ZSCAN22 (Zinc finger and SCAN domain-containing protein 22), Homo sapiens

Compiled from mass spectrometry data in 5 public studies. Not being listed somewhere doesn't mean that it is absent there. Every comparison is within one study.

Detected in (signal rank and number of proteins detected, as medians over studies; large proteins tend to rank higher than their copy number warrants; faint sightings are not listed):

- germinal vesicle oocytes [no. 2100 of 6000 (1 study)]
- Merkel cell carcinoma xenograft tumor (Homo sapiens with Mus musculus) [no. 4900 of 11000 (1 study)]

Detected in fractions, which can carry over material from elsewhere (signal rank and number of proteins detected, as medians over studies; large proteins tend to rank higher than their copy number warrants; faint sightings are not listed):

- HEK293T cells, SEC61b-positive ER membrane vesicles [no. 49 of 1700 (1 study)]
- HEK293T cells, microsomes [no. 200 of 5600 (1 study)]

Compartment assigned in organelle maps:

- nucleus [NCI-H1975 cells]

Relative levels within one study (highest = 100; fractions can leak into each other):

- fractions of HEK293T cells: SEC61b-positive ER membrane vesicles 100, microsomes 35, whole 11

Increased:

- day 11 of differentiation vs day 0 iPSCs [human Ff-I01 iPSCs differentiated into hepatocyte-like cells in 2D culture]: 2.1× (n=3)
- day 13 of differentiation vs day 0 iPSCs [human Ff-I01 iPSCs differentiated into hepatocyte-like cells in 2D culture]: 2.3× (n=3)
- day 17 of differentiation vs day 0 iPSCs [human Ff-I01 iPSCs differentiated into hepatocyte-like cells in 2D culture]: 5.5× (n=2)
- day 21 of differentiation vs day 0 iPSCs [human Ff-I01 iPSCs differentiated into hepatocyte-like cells in 2D culture]: 4× (n=3)

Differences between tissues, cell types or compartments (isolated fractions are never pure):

- microsomes vs cell lysate [human HEK293T cells expressing cleavable epitope-tagged SEC61b]: 3× higher (n=3)